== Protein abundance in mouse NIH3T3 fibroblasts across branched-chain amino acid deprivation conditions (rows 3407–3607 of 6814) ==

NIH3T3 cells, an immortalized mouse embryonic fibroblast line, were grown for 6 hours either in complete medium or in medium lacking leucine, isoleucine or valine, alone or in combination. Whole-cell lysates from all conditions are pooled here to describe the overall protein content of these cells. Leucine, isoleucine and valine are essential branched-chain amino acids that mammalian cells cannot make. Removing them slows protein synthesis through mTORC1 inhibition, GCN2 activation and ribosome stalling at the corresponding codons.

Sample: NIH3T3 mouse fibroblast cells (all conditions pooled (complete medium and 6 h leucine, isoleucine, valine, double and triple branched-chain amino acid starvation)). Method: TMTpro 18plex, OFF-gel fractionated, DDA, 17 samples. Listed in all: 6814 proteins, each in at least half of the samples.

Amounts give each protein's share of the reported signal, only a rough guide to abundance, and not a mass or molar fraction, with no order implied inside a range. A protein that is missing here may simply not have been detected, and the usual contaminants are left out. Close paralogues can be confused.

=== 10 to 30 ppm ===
Aak1 AP2-associated protein kinase 1
Abcc5 ATP-binding cassette sub-family C member 5
Actbl2 Beta-actin-like protein 2
Adam9 Disintegrin and metalloproteinase domain-containing protein 9
Akr1e2 1,5-anhydro-D-fructose reductase
Als2 Alsin
Arfgef1 Brefeldin A-inhibited guanine nucleotide-exchange protein 1
Arhgap10 Rho GTPase-activating protein 10
Arid5a AT-rich interactive domain-containing protein 5A
Arl8a ADP-ribosylation factor-like protein 8A
Armc10 Armadillo repeat-containing protein 10
Armc8 Armadillo repeat-containing protein 8
Asap2 Arf-GAP with SH3 domain, ANK repeat and PH domain-containing protein 2
Atg2b Autophagy-related protein 2 homolog B
Atp11a Phospholipid-transporting ATPase IH
Atp6v1f V-type proton ATPase subunit F
Aurkb Aurora kinase B
Bltp3b Bridge-like lipid transfer protein family member 3B
Brd7 Bromodomain-containing protein 7
Calcoco1 Calcium-binding and coiled-coil domain-containing protein 1
Cask Peripheral plasma membrane protein CASK
Ccdc127 Coiled-coil domain-containing protein 127
Ccnl1 Cyclin-L1
Cd2bp2 CD2 antigen cytoplasmic tail-binding protein 2
Cenpf Centromere protein F
Chek1 Serine/threonine-protein kinase Chk1
Chmp6 Charged multivesicular body protein 6
Clcn7 H(+)/Cl(-) exchange transporter 7
Cog7 Conserved oligomeric Golgi complex subunit 7
Commd4 COMM domain-containing protein 4
Coq6 Ubiquinone biosynthesis monooxygenase COQ6, mitochondrial
Cpne4 Copine-4
Cuta Protein CutA
D8Ertd738e Leydig cell tumor 10 kDa protein homolog
Dctn5 Dynactin subunit 5
Dctn6 Dynactin subunit 6
Ddx28 Probable ATP-dependent RNA helicase DDX28
Dhx16 RNA helicase
Diaph3 Protein diaphanous homolog 3
Dnaaf5 Dynein axonemal assembly factor 5
Dock9 Dedicator of cytokinesis protein 9
Dok1 Docking protein 1
Echdc1 Ethylmalonyl-CoA decarboxylase
Ecsit Evolutionarily conserved signaling intermediate in Toll pathway, mitochondrial
Eefsec Selenocysteine-specific elongation factor
Eif4e2 Eukaryotic translation initiation factor 4E type 2
Emc4 ER membrane protein complex subunit 4
Ercc4 DNA repair endonuclease XPF
Farp2 FERM, ARHGEF and pleckstrin domain-containing protein 2
Fhip2a FHF complex subunit HOOK interacting protein 2A
Fhod1 FH1/FH2 domain-containing protein 1
Fthl17b Ferritin
Gabpb2 GA-binding protein subunit beta-2
Gcsh Glycine cleavage system H protein, mitochondrial
Get4 Golgi to ER traffic protein 4 homolog
Gins4 DNA replication complex GINS protein SLD5
Gltp Glycolipid transfer protein
Gnaq Guanine nucleotide-binding protein G(q) subunit alpha
Golga1 Golgin subfamily A member 1
Gopc Golgi-associated PDZ and coiled-coil motif-containing protein
Gpt2 Alanine aminotransferase 2
Gpx4 Phospholipid hydroperoxide glutathione peroxidase GPX4
Gramd4 GRAM domain-containing protein 4
Gtf3c1 General transcription factor 3C polypeptide 1
Hddc2 5'-deoxynucleotidase HDDC2
Ifitm2 Interferon-induced transmembrane protein 2
Ifrd2 Interferon-related developmental regulator 2
Impdh1 Inosine-5'-monophosphate dehydrogenase
Inppl1 Phosphatidylinositol 3,4,5-trisphosphate 5-phosphatase 2
Ints2 Integrator complex subunit 2
Ints8 Integrator complex subunit 8
Ipo13 Importin-13
Iqsec1 IQ motif and SEC7 domain-containing protein 1
Irf2bpl Probable E3 ubiquitin-protein ligase IRF2BPL
Isoc1 Isochorismatase domain-containing protein 1
Itgb1bp1 Integrin beta-1-binding protein 1
Kcmf1 E3 ubiquitin-protein ligase KCMF1
Kdelr1 ER lumen protein-retaining receptor 1
Kdsr 3-ketodihydrosphingosine reductase
Kgd4 Alpha-ketoglutarate dehydrogenase component 4
Kif21a Kinesin-like protein KIF21A
Kmt2d [histone H3]-lysine(4) N-methyltransferase
L3hypdh Trans-L-3-hydroxyproline dehydratase
Lamtor2 Ragulator complex protein LAMTOR2
Layn Layilin
Lcmt1 Leucine carboxyl methyltransferase 1
Ldah Lipid droplet-associated hydrolase
Lmbrd1 Lysosomal cobalamin transport escort protein LMBD1
Lpcat1 Lysophosphatidylcholine acyltransferase 1
Lpgat1 Acyl-CoA:lysophosphatidylglycerol acyltransferase 1
Lrch3 DISP complex protein LRCH3
Lrrk2 Leucine-rich repeat serine/threonine-protein kinase 2
Lypla2 Acyl-protein thioesterase 2
Mak16 Protein MAK16 homolog
Man1b1 Endoplasmic reticulum mannosyl-oligosaccharide 1,2-alpha-mannosidase
Man2b2 Epididymis-specific alpha-mannosidase
Med1 Mediator of RNA polymerase II transcription subunit 1
Med16 Mediator of RNA polymerase II transcription subunit 16
Med23 Mediator of RNA polymerase II transcription subunit 23
Mical3 F-actin monooxygenase
Mpc1 Mitochondrial pyruvate carrier 1
Mrm3 rRNA methyltransferase 3, mitochondrial
Mrpl17 Large ribosomal subunit protein bL17m
Mrpl53 Large ribosomal subunit protein mL53
Mrpl54 Large ribosomal subunit protein mL54
Msra Mitochondrial peptide methionine sulfoxide reductase
Mtcl1 Microtubule cross-linking factor 1
Mtmr10 Myotubularin-related protein 10
Naa40 N-alpha-acetyltransferase 40
Ncapd3 Condensin-2 complex subunit D3
Ndufa5 NADH dehydrogenase [ubiquinone] 1 alpha subcomplex subunit 5
Ndufa8 NADH dehydrogenase [ubiquinone] 1 alpha subcomplex subunit 8
Ndufs6 NADH dehydrogenase [ubiquinone] iron-sulfur protein 6, mitochondrial
Nectin1 Nectin-1
Nedd1 Protein NEDD1
Nelfa Negative elongation factor A
Nipsnap3b Protein NipSnap homolog 3B
Nsmce2 E3 SUMO-protein ligase NSE2
Ogfod1 Prolyl 3-hydroxylase OGFOD1
Orc2 Origin recognition complex subunit 2
Otud7b OTU domain-containing protein 7B
Pacc1 Proton-activated chloride channel
Pak4 Serine/threonine-protein kinase PAK 4
Palld Palladin
Pcyt2 Ethanolamine-phosphate cytidylyltransferase
Pi4ka Phosphatidylinositol 4-kinase alpha
Pik3c2a Phosphatidylinositol 4-phosphate 3-kinase C2 domain-containing subunit alpha
Pik3r1 Phosphatidylinositol 3-kinase regulatory subunit alpha
Pkp4 Plakophilin-4
Plscr3 Phospholipid scramblase 3
Pnisr Arginine/serine-rich protein PNISR
Polr1d DNA-directed RNA polymerases I and III subunit RPAC2
Ppil3 Peptidyl-prolyl cis-trans isomerase-like 3
Ppip5k2 Inositol hexakisphosphate and diphosphoinositol-pentakisphosphate kinase 2
Ppp1r21 Protein phosphatase 1 regulatory subunit 21
Ppp2r5a Serine/threonine-protein phosphatase 2A 56 kDa regulatory subunit alpha isoform
Prkab1 5'-AMP-activated protein kinase subunit beta-1
Prpf38a Pre-mRNA-splicing factor 38A
Psme3ip1 PSME3-interacting protein
Psmg2 Proteasome assembly chaperone 2
Pspc1 Paraspeckle component 1
Pten Phosphatidylinositol 3,4,5-trisphosphate 3-phosphatase and dual-specificity protein phosphatase PTEN
Pus10 tRNA pseudouridine synthase Pus10
Q3UE31 Uncharacterized protein KIAA0930 homolog
Q8C3W1 Uncharacterized protein C1orf198 homolog
Rap1a Ras-related protein Rap-1A
Rap2b Ras-related protein Rap-2b
Rapgef1 Rap guanine nucleotide exchange factor (GEF) 1
Rasa4 Ras GTPase-activating protein 4
Rbx1 E3 ubiquitin-protein ligase RBX1
Rsrc2 Arginine/serine-rich coiled-coil protein 2
Sap30bp SAP30-binding protein
Scaf1 Splicing factor, arginine/serine-rich 19
Scd2 Stearoyl-CoA desaturase 2
Scmh1 Polycomb protein SCMH1
Sec16a Protein transport protein Sec16A
Setd7 Histone-lysine N-methyltransferase SETD7
Sh3bp1 SH3 domain-binding protein 1
Slc25a17 Peroxisomal membrane protein PMP34
Slc25a40 Mitochondrial glutathione transporter SLC25A40
Slc39a10 Zinc transporter ZIP10
Slx9 Ribosome biogenesis protein SLX9 homolog
Smc6 Structural maintenance of chromosomes protein 6
Smtn Smoothelin
Snap47 Synaptosomal-associated protein 47
Snx7 Sorting nexin-7
Spag7 Sperm-associated antigen 7
Spc25 Kinetochore protein SPC25
Sppl2a Signal peptide peptidase-like 2A
Ssr2 Translocon-associated protein subunit beta
Stom Stomatin
Stx4 Syntaxin-4
Sugp1 SURP and G-patch domain-containing protein 1
Sypl1 Synaptophysin-like protein 1
Tbc1d5 TBC1 domain family member 5
Thoc7 THO complex subunit 7 homolog
Timp1 Metalloproteinase inhibitor 1
Tle3 Transducin-like enhancer protein 3
Tm9sf1 Transmembrane 9 superfamily member
Tmem120a Transmembrane protein 120A
Tmem245 Transmembrane protein 245
Tmf1 TATA element modulatory factor
Tns1 Tensin 1
Toe1 Target of EGR1 protein 1
Tom1 Target of Myb1 membrane-trafficking protein
Tpbg Trophoblast glycoprotein
Trappc11 Trafficking protein particle complex subunit 11
Trappc6b Trafficking protein particle complex subunit 6B
Trip6 Thyroid receptor-interacting protein 6
Trmt1l TRMT1-like protein
Ttc33 Tetratricopeptide repeat protein 33
Tuba8 Tubulin alpha-8 chain
Ube2f NEDD8-conjugating enzyme UBE2F
Ubxn6 UBX domain-containing protein 6
Utp23 rRNA-processing protein UTP23 homolog
Vma21 Vacuolar ATPase assembly integral membrane protein Vma21
Vps11 Vacuolar protein sorting-associated protein 11 homolog
Vps52 Vacuolar protein sorting-associated protein 52 homolog
Wwc2 Protein WWC2
Xrcc4 DNA repair protein XRCC4
Znf598 E3 ubiquitin-protein ligase ZNF598